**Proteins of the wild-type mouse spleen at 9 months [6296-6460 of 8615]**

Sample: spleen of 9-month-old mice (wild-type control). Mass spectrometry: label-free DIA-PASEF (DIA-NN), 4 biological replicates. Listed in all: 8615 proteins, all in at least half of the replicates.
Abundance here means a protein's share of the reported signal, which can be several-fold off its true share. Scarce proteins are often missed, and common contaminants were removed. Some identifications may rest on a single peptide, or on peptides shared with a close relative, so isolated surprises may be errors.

{"rank": 6296, "gene name": "2410004B18Rik", "accession": "D6RCI4", "abundance (ppm)": 7.4, "found in": "4/4"}
{"rank": 6297, "gene name": "Irs2", "accession": "P81122", "abundance (ppm)": 7.4, "found in": "4/4"}
{"rank": 6298, "gene name": "Chka", "accession": "O54804", "abundance (ppm)": 7.4, "found in": "4/4"}
{"rank": 6299, "gene name": "Ngfr", "accession": "Q9Z0W1", "abundance (ppm)": 7.4, "found in": "4/4"}
{"rank": 6300, "gene name": "Med24", "accession": "Q99K74", "abundance (ppm)": 7.4, "found in": "4/4"}
{"rank": 6301, "gene name": "Tmem219", "accession": "Q9D123", "abundance (ppm)": 7.4, "found in": "4/4"}
{"rank": 6302, "gene name": "Igkv3-2", "accession": "A0A075B5P0", "abundance (ppm)": 7.4, "found in": "4/4"}
{"rank": 6303, "gene name": "Inpp4a", "accession": "Q9EPW0", "abundance (ppm)": 7.4, "found in": "4/4"}
{"rank": 6304, "gene name": "Hid1", "accession": "Q8R1F6", "abundance (ppm)": 7.3, "found in": "4/4"}
{"rank": 6305, "gene name": "Calcoco1", "accession": "Q8CGU1", "abundance (ppm)": 7.3, "found in": "4/4"}
{"rank": 6306, "gene name": "Crebbp", "accession": "P45481", "abundance (ppm)": 7.3, "found in": "4/4"}
{"rank": 6307, "gene name": "Wwp2", "accession": "Q9DBH0", "abundance (ppm)": 7.3, "found in": "4/4"}
{"rank": 6308, "gene name": "Trappc13", "accession": "Q3TIR1", "abundance (ppm)": 7.3, "found in": "4/4"}
{"rank": 6309, "gene name": "Atp5mf", "accession": "P56135", "abundance (ppm)": 7.3, "found in": "4/4"}
{"rank": 6310, "gene name": "Efnb1", "accession": "P52795", "abundance (ppm)": 7.3, "found in": "4/4"}
{"rank": 6311, "gene name": "Ssh1", "accession": "Q76I79", "abundance (ppm)": 7.3, "found in": "4/4"}
{"rank": 6312, "gene name": "Q91WE4", "accession": "Q91WE4", "abundance (ppm)": 7.3, "found in": "4/4"}
{"rank": 6313, "gene name": "Hltf", "accession": "Q6PCN7", "abundance (ppm)": 7.3, "found in": "4/4"}
{"rank": 6314, "gene name": "Ankzf1", "accession": "Q80UU1", "abundance (ppm)": 7.3, "found in": "4/4"}
{"rank": 6315, "gene name": "Cd40", "accession": "P27512", "abundance (ppm)": 7.3, "found in": "4/4"}
{"rank": 6316, "gene name": "Cyp2c54", "accession": "Q6XVG2", "abundance (ppm)": 7.3, "found in": "2/4"}
{"rank": 6317, "gene name": "Rnf13", "accession": "O54965", "abundance (ppm)": 7.3, "found in": "4/4"}
{"rank": 6318, "gene name": "Ddx55", "accession": "Q6ZPL9", "abundance (ppm)": 7.3, "found in": "4/4"}
{"rank": 6319, "gene name": "3110040N11Rik", "accession": "Q3TDI7", "abundance (ppm)": 7.3, "found in": "4/4"}
{"rank": 6320, "gene name": "Smug1", "accession": "Q6P5C5", "abundance (ppm)": 7.3, "found in": "4/4"}
{"rank": 6321, "gene name": "Chn2", "accession": "Q80XD1", "abundance (ppm)": 7.3, "found in": "4/4"}
{"rank": 6322, "gene name": "Med8", "accession": "Q9D7W5", "abundance (ppm)": 7.2, "found in": "4/4"}
{"rank": 6323, "gene name": "Rap2a", "accession": "Q80ZJ1", "abundance (ppm)": 7.2, "found in": "4/4"}
{"rank": 6324, "gene name": "Gskip", "accession": "Q8BGR8", "abundance (ppm)": 7.2, "found in": "4/4"}
{"rank": 6325, "gene name": "Smim7", "accession": "Q5RKS2", "abundance (ppm)": 7.2, "found in": "4/4"}
{"rank": 6326, "gene name": "Rpusd2", "accession": "Q149F1", "abundance (ppm)": 7.2, "found in": "4/4"}
{"rank": 6327, "gene name": "Atp2c1", "accession": "Q80XR2", "abundance (ppm)": 7.2, "found in": "4/4"}
{"rank": 6328, "gene name": "Dph2", "accession": "Q9CR25", "abundance (ppm)": 7.2, "found in": "4/4"}
{"rank": 6329, "gene name": "Sla", "accession": "Q60898", "abundance (ppm)": 7.2, "found in": "4/4"}
{"rank": 6330, "gene name": "Mtres1", "accession": "Q9CQF4", "abundance (ppm)": 7.2, "found in": "4/4"}
{"rank": 6331, "gene name": "Alyreffm2", "accession": "A0A991ENX0", "abundance (ppm)": 7.2, "found in": "4/4"}
{"rank": 6332, "gene name": "Arhgap23", "accession": "Q69ZH9", "abundance (ppm)": 7.2, "found in": "4/4"}
{"rank": 6333, "gene name": "Q922M7", "accession": "Q922M7", "abundance (ppm)": 7.2, "found in": "4/4"}
{"rank": 6334, "gene name": "Abca7", "accession": "Q91V24", "abundance (ppm)": 7.2, "found in": "4/4"}
{"rank": 6335, "gene name": "Crp", "accession": "P14847", "abundance (ppm)": 7.2, "found in": "4/4"}
{"rank": 6336, "gene name": "Arhgap42", "accession": "B2RQE8", "abundance (ppm)": 7.2, "found in": "4/4"}
{"rank": 6337, "gene name": "Spast", "accession": "Q9QYY8", "abundance (ppm)": 7.2, "found in": "4/4"}
{"rank": 6338, "gene name": "Mcpt8", "accession": "P43430", "abundance (ppm)": 7.2, "found in": "4/4"}
{"rank": 6339, "gene name": "Brca1", "accession": "P48754", "abundance (ppm)": 7.2, "found in": "4/4"}
{"rank": 6340, "gene name": "Nckipsd", "accession": "Q9ESJ4", "abundance (ppm)": 7.2, "found in": "4/4"}
{"rank": 6341, "gene name": "Myo5b", "accession": "P21271", "abundance (ppm)": 7.2, "found in": "4/4"}
{"rank": 6342, "gene name": "Rmdn2", "accession": "Q8BSE0", "abundance (ppm)": 7.2, "found in": "4/4"}
{"rank": 6343, "gene name": "Thap11", "accession": "Q9JJD0", "abundance (ppm)": 7.2, "found in": "4/4"}
{"rank": 6344, "gene name": "Dapk3", "accession": "O54784", "abundance (ppm)": 7.1, "found in": "4/4"}
{"rank": 6345, "gene name": "P33monox", "accession": "Q9DBN4", "abundance (ppm)": 7.1, "found in": "4/4"}
{"rank": 6346, "gene name": "S100a16", "accession": "Q9D708", "abundance (ppm)": 7.1, "found in": "4/4"}
{"rank": 6347, "gene name": "AI182371", "accession": "A0A2I3BRQ1", "abundance (ppm)": 7.1, "found in": "4/4"}
{"rank": 6348, "gene name": "Rrp36", "accession": "Q3UFY0", "abundance (ppm)": 7.1, "found in": "4/4"}
{"rank": 6349, "gene name": "Dennd4a", "accession": "E9Q8V6", "abundance (ppm)": 7.1, "found in": "4/4"}
{"rank": 6350, "gene name": "Med30", "accession": "Q9CQI9", "abundance (ppm)": 7.1, "found in": "4/4"}
{"rank": 6351, "gene name": "Cd72", "accession": "P21855", "abundance (ppm)": 7.1, "found in": "4/4"}
{"rank": 6352, "gene name": "Rfxap", "accession": "Q8VCG9", "abundance (ppm)": 7.1, "found in": "4/4"}
{"rank": 6353, "gene name": "Med16", "accession": "Q6PGF3", "abundance (ppm)": 7.1, "found in": "4/4"}
{"rank": 6354, "gene name": "Cox17", "accession": "P56394", "abundance (ppm)": 7.1, "found in": "4/4"}
{"rank": 6355, "gene name": "Ablim2", "accession": "Q8BL65", "abundance (ppm)": 7.1, "found in": "4/4"}
{"rank": 6356, "gene name": "Rubcnl", "accession": "Q3TD16", "abundance (ppm)": 7.1, "found in": "4/4"}
{"rank": 6357, "gene name": "Ino80", "accession": "Q6ZPV2", "abundance (ppm)": 7.1, "found in": "4/4"}
{"rank": 6358, "gene name": "Slc4a2", "accession": "P13808", "abundance (ppm)": 7.1, "found in": "4/4"}
{"rank": 6359, "gene name": "Mindy2", "accession": "Q6PDI6", "abundance (ppm)": 7.1, "found in": "4/4"}
{"rank": 6360, "gene name": "Cytip", "accession": "Q91VY6", "abundance (ppm)": 7.1, "found in": "4/4"}
{"rank": 6361, "gene name": "Ccr3", "accession": "P51678", "abundance (ppm)": 7.1, "found in": "4/4"}
{"rank": 6362, "gene name": "Bcl9l", "accession": "Q67FY2", "abundance (ppm)": 7.1, "found in": "4/4"}
{"rank": 6363, "gene name": "Smim15", "accession": "Q3UTD9", "abundance (ppm)": 7.1, "found in": "4/4"}
{"rank": 6364, "gene name": "Stx16", "accession": "Q8BVI5", "abundance (ppm)": 7.1, "found in": "4/4"}
{"rank": 6365, "gene name": "Phrf1", "accession": "A6H619", "abundance (ppm)": 7.1, "found in": "4/4"}
{"rank": 6366, "gene name": "Tubgcp4", "accession": "Q9D4F8", "abundance (ppm)": 7.1, "found in": "4/4"}
{"rank": 6367, "gene name": "Rimoc1", "accession": "Q8BR90", "abundance (ppm)": 7.1, "found in": "4/4"}
{"rank": 6368, "gene name": "Nusap1", "accession": "Q9ERH4", "abundance (ppm)": 7.1, "found in": "4/4"}
{"rank": 6369, "gene name": "Gtpbp8", "accession": "Q9CY28", "abundance (ppm)": 7.1, "found in": "4/4"}
{"rank": 6370, "gene name": "Mtif3", "accession": "Q9CZD5", "abundance (ppm)": 7.1, "found in": "4/4"}
{"rank": 6371, "gene name": "Zfpm1", "accession": "O35615", "abundance (ppm)": 7.1, "found in": "4/4"}
{"rank": 6372, "gene name": "Slc6a9", "accession": "P28571", "abundance (ppm)": 7, "found in": "4/4"}
{"rank": 6373, "gene name": "Adamtsl5", "accession": "D3Z689", "abundance (ppm)": 7, "found in": "3/4"}
{"rank": 6374, "gene name": "Slc39a10", "accession": "Q6P5F6", "abundance (ppm)": 7, "found in": "4/4"}
{"rank": 6375, "gene name": "Rab11fip1", "accession": "Q9D620", "abundance (ppm)": 7, "found in": "4/4"}
{"rank": 6376, "gene name": "Plekha7", "accession": "Q3UIL6", "abundance (ppm)": 7, "found in": "4/4"}
{"rank": 6377, "gene name": "Prkab2", "accession": "Q6PAM0", "abundance (ppm)": 7, "found in": "4/4"}
{"rank": 6378, "gene name": "Pnlip", "accession": "Q6P8U6", "abundance (ppm)": 7, "found in": "3/4"}
{"rank": 6379, "gene name": "Sumf1", "accession": "Q8R0F3", "abundance (ppm)": 7, "found in": "4/4"}
{"rank": 6380, "gene name": "Kif1c", "accession": "O35071", "abundance (ppm)": 7, "found in": "4/4"}
{"rank": 6381, "gene name": "Grap", "accession": "Q9CX99", "abundance (ppm)": 7, "found in": "4/4"}
{"rank": 6382, "gene name": "Lrrc8a", "accession": "Q80WG5", "abundance (ppm)": 7, "found in": "4/4"}
{"rank": 6383, "gene name": "Fez2", "accession": "Q6TYB5", "abundance (ppm)": 7, "found in": "4/4"}
{"rank": 6384, "gene name": "Med28", "accession": "Q920D3", "abundance (ppm)": 7, "found in": "4/4"}
{"rank": 6385, "gene name": "Alkbh8", "accession": "Q80Y20", "abundance (ppm)": 7, "found in": "4/4"}
{"rank": 6386, "gene name": "Rassf4", "accession": "Q8CB96", "abundance (ppm)": 7, "found in": "4/4"}
{"rank": 6387, "gene name": "Enpp3", "accession": "Q6DYE8", "abundance (ppm)": 7, "found in": "4/4"}
{"rank": 6388, "gene name": "Ripk2", "accession": "P58801", "abundance (ppm)": 7, "found in": "4/4"}
{"rank": 6389, "gene name": "Mmtag2", "accession": "Q99LX5", "abundance (ppm)": 7, "found in": "4/4"}
{"rank": 6390, "gene name": "Ctsf", "accession": "Q9R013", "abundance (ppm)": 7, "found in": "4/4"}
{"rank": 6391, "gene name": "Orc3", "accession": "Q9JK30", "abundance (ppm)": 7, "found in": "4/4"}
{"rank": 6392, "gene name": "Cep55", "accession": "Q8BT07", "abundance (ppm)": 7, "found in": "4/4"}
{"rank": 6393, "gene name": "Ube2j2", "accession": "Q6P073", "abundance (ppm)": 7, "found in": "4/4"}
{"rank": 6394, "gene name": "Mlst8", "accession": "Q9DCJ1", "abundance (ppm)": 7, "found in": "4/4"}
{"rank": 6395, "gene name": "Tk1", "accession": "P04184", "abundance (ppm)": 7, "found in": "4/4"}
{"rank": 6396, "gene name": "Hps3", "accession": "Q91VB4", "abundance (ppm)": 7, "found in": "4/4"}
{"rank": 6397, "gene name": "Tmem19", "accession": "Q91W52", "abundance (ppm)": 7, "found in": "4/4"}
{"rank": 6398, "gene name": "Nsd2", "accession": "Q8BVE8", "abundance (ppm)": 6.9, "found in": "4/4"}
{"rank": 6399, "gene name": "Cradd", "accession": "O88843", "abundance (ppm)": 6.9, "found in": "4/4"}
{"rank": 6400, "gene name": "Prkrip1", "accession": "Q9CWV6", "abundance (ppm)": 6.9, "found in": "4/4"}
{"rank": 6401, "gene name": "Msr1", "accession": "P30204", "abundance (ppm)": 6.9, "found in": "4/4"}
{"rank": 6402, "gene name": "Clk3", "accession": "O35492", "abundance (ppm)": 6.9, "found in": "4/4"}
{"rank": 6403, "gene name": "Cpd", "accession": "O89001", "abundance (ppm)": 6.9, "found in": "4/4"}
{"rank": 6404, "gene name": "Ift25", "accession": "Q9D6H2", "abundance (ppm)": 6.9, "found in": "4/4"}
{"rank": 6405, "gene name": "Ing5", "accession": "Q9D8Y8", "abundance (ppm)": 6.9, "found in": "4/4"}
{"rank": 6406, "gene name": "Rb1cc1", "accession": "Q9ESK9", "abundance (ppm)": 6.9, "found in": "4/4"}
{"rank": 6407, "gene name": "Wdtc1", "accession": "Q80ZK9", "abundance (ppm)": 6.9, "found in": "4/4"}
{"rank": 6408, "gene name": "Rilp", "accession": "Q5ND29", "abundance (ppm)": 6.9, "found in": "4/4"}
{"rank": 6409, "gene name": "Marco", "accession": "Q60754", "abundance (ppm)": 6.9, "found in": "4/4"}
{"rank": 6410, "gene name": "Q3U7U4", "accession": "Q3U7U4", "abundance (ppm)": 6.9, "found in": "4/4"}
{"rank": 6411, "gene name": "Lias", "accession": "Q99M04", "abundance (ppm)": 6.9, "found in": "3/4"}
{"rank": 6412, "gene name": "Fam120c", "accession": "Q8C3F2", "abundance (ppm)": 6.9, "found in": "4/4"}
{"rank": 6413, "gene name": "Gpbp1", "accession": "Q6NXH3", "abundance (ppm)": 6.9, "found in": "4/4"}
{"rank": 6414, "gene name": "Ubac2", "accession": "Q8R1K1", "abundance (ppm)": 6.9, "found in": "4/4"}
{"rank": 6415, "gene name": "Plekhg3", "accession": "Q4VAC9", "abundance (ppm)": 6.9, "found in": "4/4"}
{"rank": 6416, "gene name": "Cdc34", "accession": "Q8CFI2", "abundance (ppm)": 6.9, "found in": "4/4"}
{"rank": 6417, "gene name": "Tsc22d3", "accession": "Q9Z2S7", "abundance (ppm)": 6.9, "found in": "4/4"}
{"rank": 6418, "gene name": "Rad17", "accession": "Q6NXW6", "abundance (ppm)": 6.9, "found in": "4/4"}
{"rank": 6419, "gene name": "Elf4", "accession": "Q9Z2U4", "abundance (ppm)": 6.9, "found in": "4/4"}
{"rank": 6420, "gene name": "Fam76b", "accession": "Q80XP8", "abundance (ppm)": 6.8, "found in": "4/4"}
{"rank": 6421, "gene name": "Rem1", "accession": "O35929", "abundance (ppm)": 6.8, "found in": "4/4"}
{"rank": 6422, "gene name": "Trim10", "accession": "Q9WUH5", "abundance (ppm)": 6.8, "found in": "4/4"}
{"rank": 6423, "gene name": "Rabggtb", "accession": "P53612", "abundance (ppm)": 6.8, "found in": "4/4"}
{"rank": 6424, "gene name": "Sgf29", "accession": "Q9DA08", "abundance (ppm)": 6.8, "found in": "4/4"}
{"rank": 6425, "gene name": "Pik3ca", "accession": "P42337", "abundance (ppm)": 6.8, "found in": "4/4"}
{"rank": 6426, "gene name": "Stat2", "accession": "Q3UDU1", "abundance (ppm)": 6.8, "found in": "4/4"}
{"rank": 6427, "gene name": "Fat1", "accession": "A0A087WRT4", "abundance (ppm)": 6.8, "found in": "4/4"}
{"rank": 6428, "gene name": "Pigr", "accession": "O70570", "abundance (ppm)": 6.8, "found in": "2/4"}
{"rank": 6429, "gene name": "Pyroxd1", "accession": "Q3TMV7", "abundance (ppm)": 6.8, "found in": "4/4"}
{"rank": 6430, "gene name": "Wwp1", "accession": "Q8BZZ3", "abundance (ppm)": 6.8, "found in": "4/4"}
{"rank": 6431, "gene name": "Heca", "accession": "Q3V1N5", "abundance (ppm)": 6.8, "found in": "4/4"}
{"rank": 6432, "gene name": "Ttc19", "accession": "Q8CC21", "abundance (ppm)": 6.8, "found in": "4/4"}
{"rank": 6433, "gene name": "Polr1b", "accession": "P70700", "abundance (ppm)": 6.8, "found in": "4/4"}
{"rank": 6434, "gene name": "Cxcl12", "accession": "P40224", "abundance (ppm)": 6.8, "found in": "4/4"}
{"rank": 6435, "gene name": "Plekhm2", "accession": "Q80TQ5", "abundance (ppm)": 6.8, "found in": "4/4"}
{"rank": 6436, "gene name": "Stk16", "accession": "O88697", "abundance (ppm)": 6.8, "found in": "4/4"}
{"rank": 6437, "gene name": "Hdac7", "accession": "Q8C2B3", "abundance (ppm)": 6.8, "found in": "4/4"}
{"rank": 6438, "gene name": "Dock9", "accession": "Q8BIK4", "abundance (ppm)": 6.8, "found in": "4/4"}
{"rank": 6439, "gene name": "Ahcyl2", "accession": "Q68FL4", "abundance (ppm)": 6.8, "found in": "4/4"}
{"rank": 6440, "gene name": "Amy2a5", "accession": "P00688", "abundance (ppm)": 6.8, "found in": "4/4"}
{"rank": 6441, "gene name": "Zc3hc1", "accession": "Q80YV2", "abundance (ppm)": 6.8, "found in": "4/4"}
{"rank": 6442, "gene name": "Agap3", "accession": "Q8VHH5", "abundance (ppm)": 6.8, "found in": "4/4"}
{"rank": 6443, "gene name": "Fam241a", "accession": "Q9CZL2", "abundance (ppm)": 6.8, "found in": "4/4"}
{"rank": 6444, "gene name": "Snx20", "accession": "Q9D2Y5", "abundance (ppm)": 6.8, "found in": "4/4"}
{"rank": 6445, "gene name": "Gnl3l", "accession": "Q6PGG6", "abundance (ppm)": 6.8, "found in": "4/4"}
{"rank": 6446, "gene name": "Ppp1r36", "accession": "A0A1W2P8A7", "abundance (ppm)": 6.7, "found in": "4/4"}
{"rank": 6447, "gene name": "Itih5", "accession": "Q8BJD1", "abundance (ppm)": 6.7, "found in": "4/4"}
{"rank": 6448, "gene name": "Ankrd10", "accession": "Q99LW0", "abundance (ppm)": 6.7, "found in": "4/4"}
{"rank": 6449, "gene name": "Ak6", "accession": "Q8VCP8", "abundance (ppm)": 6.7, "found in": "4/4"}
{"rank": 6450, "gene name": "Uqcc1", "accession": "Q9CWU6", "abundance (ppm)": 6.7, "found in": "4/4"}
{"rank": 6451, "gene name": "Prorp", "accession": "Q8JZY4", "abundance (ppm)": 6.7, "found in": "4/4"}
{"rank": 6452, "gene name": "Dennd2d", "accession": "Q91VV4", "abundance (ppm)": 6.7, "found in": "4/4"}
{"rank": 6453, "gene name": "Akap11", "accession": "E9Q777", "abundance (ppm)": 6.7, "found in": "4/4"}
{"rank": 6454, "gene name": "Wdr41", "accession": "Q3UDP0", "abundance (ppm)": 6.7, "found in": "4/4"}
{"rank": 6455, "gene name": "Gtf2h4", "accession": "O70422", "abundance (ppm)": 6.7, "found in": "4/4"}
{"rank": 6456, "gene name": "Dennd2b", "accession": "Q924W7", "abundance (ppm)": 6.7, "found in": "4/4"}
{"rank": 6457, "gene name": "F6ZGI7", "accession": "F6ZGI7", "abundance (ppm)": 6.7, "found in": "4/4"}
{"rank": 6458, "gene name": "Foxj3", "accession": "Q8BUR3", "abundance (ppm)": 6.7, "found in": "4/4"}
{"rank": 6459, "gene name": "Steep1", "accession": "Q8VDP2", "abundance (ppm)": 6.7, "found in": "4/4"}
{"rank": 6460, "gene name": "Igkv17-127", "accession": "A0A075B5J9", "abundance (ppm)": 6.7, "found in": "4/4"}